# Gallus gallus NP_001289085.1, dynein light chain 2, cytoplasmic

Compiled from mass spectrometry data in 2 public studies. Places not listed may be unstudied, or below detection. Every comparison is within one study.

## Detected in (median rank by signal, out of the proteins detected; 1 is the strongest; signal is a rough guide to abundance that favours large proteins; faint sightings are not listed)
upper beak epithelium; rank 700 of 1500 (1 study)
egg tooth; rank 860 of 1400 (1 study)
DF-1 cells (Gallus gallus with Infectious bursal disease virus); rank 1500 of 2900 (1 study)
DF-1 cells; rank 1500 of 2800 (1 study)